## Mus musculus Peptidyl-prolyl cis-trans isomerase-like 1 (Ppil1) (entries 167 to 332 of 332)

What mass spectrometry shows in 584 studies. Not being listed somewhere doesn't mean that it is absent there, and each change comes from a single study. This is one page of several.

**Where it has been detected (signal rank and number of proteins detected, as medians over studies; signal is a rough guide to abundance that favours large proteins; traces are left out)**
- liver sinusoidal endothelial cells	rank 2200 of 6500 (1 study)
- cerebral cortex	rank 2200 of 6600 (9 studies, middle half 1700 to 3000)
- rectus femoris muscle	rank 1400 of 2700 (1 study)
- monocytic MDSCs	rank 1200 of 1900 (1 study)
- NCU10K cells	rank 1600 of 3600 (1 study)
- reprogrammed hepatocytes	rank 1700 of 3800 (1 study)
- T-cell blasts	rank 1800 of 4100 (1 study)
- skeletal muscle	rank 1700 of 3600 (11 studies, middle half 1700 to 2400)
- MH22a cells	rank 2300 of 6300 (1 study)
- hypothalamus	rank 2300 of 6300 (5 studies, 1900 to 2900)
- MutuDC cells	rank 2300 of 6400 (1 study)
- muscle-tendon junction	rank 1700 of 3400 (1 study)
- NIH-3T3 cells	rank 2000 of 4900 (7 studies, 1200 to 2300)
- aorta	rank 1900 of 4400 (3 studies, 1600 to 2200)
- bone marrow-derived macrophages (Mus musculus with Mycobacterium avium)	rank 1300 of 2100 (1 study)
- KPK cells	rank 1700 of 3700 (1 study)
- lung tumor-derived cells	rank 1300 of 2000 (1 study)
- cortical cultures (Mus musculus with Human alphaherpesvirus 1)	rank 1800 of 4100 (1 study)
- podocytes	rank 2500 of 7400 (1 study)
- late 2-cell embryo	rank 2100 of 5200 (2 studies, 1800 to 2400)
- thalamus	rank 2700 of 8800 (1 study)
- visceral adipose tissue	rank 2300 of 6300 (2 studies, 1900 to 2700)
- prefrontal cortex	rank 2200 of 5600 (4 studies, 2000 to 3300)
- astrocytes	rank 2400 of 6800 (2 studies, 1600 to 3200)
- C2C12 cells	rank 2300 of 6100 (2 studies, 920 to 3700)
- MEF cells	rank 2100 of 5100 (1 study)
- dorsal root ganglion	rank 2700 of 7900 (3 studies, 2600 to 3600)
- kidney tubules	rank 2300 of 6100 (2 studies, 2000 to 2700)
- lineage-negative bone marrow cells	rank 1900 of 4000 (1 study)
- prostate	rank 1700 of 3100 (2 studies, 1500 to 1900)
- dentate gyrus granule cell layer	rank 1900 of 3700 (1 study)
- osteoclasts	rank 1800 of 3400 (1 study)
- peripheral nerve	rank 1700 of 2900 (1 study)
- subcutaneous adipose tissue	rank 2400 of 6200 (2 studies, 2100 to 2800)
- gastrocnemius muscle	rank 1900 of 3800 (4 studies, 1800 to 2500)
- sciatic nerve	rank 2600 of 6700 (4 studies, 2300 to 3000)
- colon	rank 1900 of 3700 (8 studies, middle half 1800 to 2200)
- cortex	rank 2300 of 5400 (2 studies, 1700 to 2900)
- B16 cells	rank 2400 of 5600 (1 study)
- primary neurons	rank 3100 of 9200 (1 study)
- circle of Willis	rank 2000 of 4000 (1 study)
- spinal cord stem cell cultures	rank 2300 of 4900 (1 study)
- forebrain excitatory neurons	rank 2200 of 4700 (1 study)
- late 1-cell embryo	rank 2400 of 5200 (2 studies, 2100 to 2700)
- heart	rank 2200 of 4300 (22 studies, middle half 1700 to 2500)
- fetal liver HSPCs	rank 2000 of 3800 (1 study)
- brain	rank 2500 of 5800 (30 studies, middle half 2100 to 3000)
- cortical neurons (Mus musculus with West Nile virus)	rank 2300 of 4800 (1 study)
- colon epithelial cells	rank 2300 of 4700 (5 studies, 1700 to 2900)
- heart left ventricle	rank 2200 of 4200 (3 studies, 1100 to 2400)
- bEnd.3 cells	rank 2400 of 5300 (2 studies, 2100 to 2700)
- NSC-34 cells	rank 2700 of 6300 (1 study)
- brown adipose tissue	rank 2600 of 6000 (5 studies, 1200 to 4100)
- muscle	rank 2000 of 3500 (2 studies, 1900 to 2000)
- blood plasma	rank 1700 of 2400 (1 study)
- alveolar type 2 cells	rank 2100 of 3700 (1 study)
- olfactory bulb	rank 2400 of 5200 (2 studies, 2400 to 2500)
- kidney	rank 2600 of 5900 (16 studies, middle half 1800 to 2900)
- cultured hippocampal neurons	rank 2300 of 4400 (1 study)
- cecum	rank 2200 of 4200 (1 study)
- colon (Mus musculus with Citrobacter rodentium)	rank 2400 of 4700 (1 study)
- gonadal white adipocytes	rank 3000 of 7600 (1 study)
- gastric epithelial cells	rank 2300 of 4400 (1 study)
- blood myeloid cells	rank 2700 of 6000 (1 study)
- lung neutrophils	rank 2200 of 4000 (2 studies, 1700 to 2600)
- pancreas	rank 3000 of 7400 (2 studies, 2600 to 3400)
- soleus muscle	rank 2400 of 4800 (5 studies, 1600 to 3000)
- cortico-hippocampal neurons	rank 2200 of 4000 (1 study)
- liver	rank 2600 of 5400 (56 studies, middle half 2200 to 3300)
- cortical astrocytes	rank 2900 of 6500 (1 study)
- alveolar macrophages	rank 2300 of 4000 (1 study)
- E0771 cells	rank 2800 of 6000 (1 study)
- small intestine epithelium	rank 2300 of 4200 (2 studies, 1700 to 3000)
- frontal cortex	rank 2600 of 5400 (2 studies, 2600 to 2700)
- forepaw	rank 2100 of 3500 (1 study)
- hippocampus	rank 2600 of 5400 (22 studies, middle half 2100 to 2900)
- Pfa1 embryonic fibroblasts	rank 1900 of 2800 (1 study)
- striatum	rank 2900 of 6500 (5 studies, 2600 to 4100)
- spinal cord	rank 2100 of 3300 (3 studies, 1200 to 2200)
- KP-1 cells	rank 2200 of 3600 (1 study)
- Y1 cells	rank 2200 of 3400 (1 study)
- MIN6 cells	rank 2800 of 5600 (2 studies, 2100 to 3500)
- cortical cultures	rank 2400 of 4200 (1 study)
- heart infarct border zone	rank 2000 of 2900 (1 study)
- sublingual gland	rank 2300 of 3900 (1 study)
- B16-F10 cells	rank 3300 of 7400 (1 study)
- pericytes	rank 2700 of 5000 (1 study)
- MII oocytes	rank 2800 of 5200 (2 studies, 2400 to 3100)
- diaphragm	rank 3000 of 6100 (1 study)
- adipose tissue	rank 3200 of 6500 (1 study)
- C2C12 myotubes	rank 2400 of 3800 (3 studies, 580 to 2600)
- oocytes	rank 2400 of 3700 (3 studies, 2200 to 2400)
- brain endothelial cells	rank 3000 of 5500 (3 studies, 2200 to 3800)
- submandibular gland	rank 2500 of 3900 (1 study)
- hippocampal CA pyramidal cell layer	rank 2500 of 3800 (1 study)
- hippocampal neurons	rank 3500 of 7300 (2 studies, 2300 to 4700)
- proximal colon	rank 3200 of 5900 (1 study)
- tendon	rank 2500 of 3600 (1 study)
- distal colon	rank 3200 of 6000 (1 study)
- ileum	rank 3300 of 6100 (1 study)
- corpus callosum	rank 2900 of 4500 (1 study)
- primary hepatocytes	rank 3100 of 4900 (2 studies, 2800 to 3400)
- subcutaneous white adipose tissue	rank 3500 of 6100 (3 studies, 2100 to 3700)
- lung fibroblasts	rank 3900 of 7100 (1 study)
- ML-1 cells	rank 3900 of 7100 (1 study)
- epididymal white adipose tissue	rank 3800 of 6200 (3 studies, 2700 to 3900)
- spinal cord neural stem cells	rank 3700 of 5400 (1 study)
- forebrain	rank 4500 of 7600 (1 study)

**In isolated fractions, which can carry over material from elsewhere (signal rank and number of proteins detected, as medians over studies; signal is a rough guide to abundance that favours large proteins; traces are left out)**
- Engelbreth-Holm-Swarm sarcoma, extracellular matrix	rank 280 of 1600 (1 study)
- liver, pericentric heterochromatin	rank 340 of 2100 (1 study)
- embryonic stem cells, nucleus	rank 660 of 6700 (1 study)
- bone marrow neutrophils, neutrophil extracellular traps	rank 570 of 4600 (1 study)
- pluripotent stem cells, chromatin	rank 660 of 5600 (1 study)
- brain, nucleus	rank 490 of 3100 (1 study)
- forebrain excitatory neurons, nucleus	rank 410 of 2100 (1 study)
- liver, nucleus	rank 470 of 2800 (1 study)
- brain, pericentric heterochromatin	rank 540 of 2800 (1 study)
- bone marrow neutrophils, neutrophil extracellular traps (Mus musculus with SFTS virus)	rank 660 of 4200 (1 study)
- GT1-7 cells, mitochondria	rank 650 of 3400 (1 study)
- mesothelial cells, cytosol	rank 850 of 4200 (1 study)
- dental epithelium, nucleus	rank 590 of 2000 (1 study)
- embryonic stem cells, chromatin	rank 800 of 3500 (3 studies, 760 to 950)
- bone marrow, cytoplasm	rank 1200 of 7300 (1 study)
- early differentiated embryonic stem cells, chromatin	rank 980 of 4200 (1 study)
- embryonic stem cells, nuclear extract	rank 940 of 3800 (1 study)
- stem cells, chromatin	rank 1000 of 4300 (1 study)
- mesothelial cells, membranes	rank 1200 of 6000 (1 study)
- cancer-associated fibroblasts, culture medium	rank 940 of 3400 (1 study)
- small intestinal epithelial cells, cytosol	rank 1100 of 4900 (1 study)
- epiblast stem cells, chromatin	rank 1000 of 4000 (1 study)
- cortical neuron soma, soma	rank 1300 of 5800 (1 study)
- cortical neuron neurites, neurites	rank 1200 of 4500 (1 study)
- bone marrow, membranes	rank 1800 of 8500 (1 study)
- brain microvessels, microvascular fragments	rank 2000 of 9100 (1 study)

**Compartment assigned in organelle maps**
- nucleus	liver

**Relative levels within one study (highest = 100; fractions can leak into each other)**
- thymus 100, spleen 63
- microglia 100, BV-2 cells 37, cultured microglia 16
- small intestine 100, large intestine 72, heart 71, stomach 52, down to liver 18

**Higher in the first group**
- blastocysts from C57BL/6J female x PWK/PhJ male mice, cultured in vitro from 8-cell embryos vs full-grown oocytes of C57BL/6J female mice | blastocyst vs full-grown oocyte | 1.8x (n=2)
- mouse embryonic fibroblasts and early iPSC colonies during reprogramming with Yamanaka factors | day 3 vs day 0 of reprogramming, wild-type | 2.4x (n=3)
- mouse NIH-3T3 fibroblasts | valinomycin with oleic acid vs valinomycin alone | 1.6x (n=3)

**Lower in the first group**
- primary B cells from mouse lymph nodes, activated in culture | LPS + IL-4 stimulation vs naive | 1.8x (n=3)
- single pre-implantation mouse embryos | mTOR inhibitor (5 days) vs normal E4.5 | 2.1x (n=4)
- membrane fraction of bone marrow cells from INR leukemic mice co-cultured with bone marrow endothelial cells | Compound 27 Elovl1 inhibitor (7 days) vs vehicle | 1.6x (n=3)
- brain of C57BL/6J mice | 4 weeks vs 1 week of age | 1.6x (n=9)
- heart of young mice | cardiac-specific Cox10 knockout vs wild type | 1.5x (n=5)
- immortalized mouse macrophages (wild type) | LPS (6 h) vs untreated | 1.6x (n=3)
- immortalized mouse macrophages (wild type) | LPS (24 h) vs untreated | 1.6x (n=3)
- kidney of C57BL/6J mice | 4 weeks vs 1 week of age | 1.8x (n=10)
- cultured primary mouse mast cells | IL-4 and IL-33 vs untreated | 1.9x (n=4)
- cultured primary mouse mast cells | IgE, IL-4 and IL-33 vs untreated | 1.7x (n=4)
- mouse embryonic fibroblast (MEF) cells | osmotic stress (sucrose 450 mosm/L, 24 h) vs control medium, both mock transfected | 1.5x (n=5)
- mouse embryonic fibroblast (MEF) cells | osmotic stress (sucrose 450 mosm/L, 24 h) vs control medium, both Bpgm knockdown | 1.7x (n=5)
- oocyte-like cells (mini-oocytes) induced in culture from mouse embryonic stem cells vs fully grown oocytes collected from ovaries of mice | 4F mini-oocytes (day 21) vs in vivo fully grown oocytes | 1.9x (n=3)
- oocytes isolated from mouse ovaries | postnatal day 5 vs day 2 | 1.8x (n=6)
- primary myoblasts isolated from mouse gastrocnemius muscle and expanded in culture | ERK inhibitor (24 h) vs DMSO | 1.7x (n=3)

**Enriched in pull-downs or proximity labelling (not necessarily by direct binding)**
- control-antibody and anti-ESRRB chromatin immunoprecipitates from crosslinked mouse E14 embryonic stem cells | anti-ESRRB IP vs control antibody IP, asynchronous cells | quantified only in Asyn ESRRB IP (n=3)
- ChIP pull-downs of crosslinked chromatin from mouse R1E embryonic stem cells | TRF2 ChIP vs IgG ChIP | quantified only in TRF2 ChIP (n=4)
- RNA pull-downs from mouse MIN6 insulinoma cells | 5'tRF-Glu(CTC) mimic pull-down vs scrambled RNA pull-down | 4.4x (n=4)

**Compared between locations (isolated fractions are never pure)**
- Mus musculus | isolated brain endothelial cells vs full brain tissue | 1.7x higher (n=4)
- Mus musculus nuclear extract | kidney vs liver, ZT4 | 1.7x higher (n=3)
- mouse neural stem cells | nucleus vs whole cell input | 2x higher (n=4)
- Mus musculus | pDC vs cDC2 | 3.8x higher (n=4)
- Mus musculus T-cell blasts | TIS vs parental cell lysate | 2.7x higher (n=3)
- Mus musculus T-cell blasts | exosomes vs parental cell lysate | 3.6x lower (n=3)
- Mus musculus T-cell blasts | exosomes vs parental cell lysate | 4.6x lower (n=3)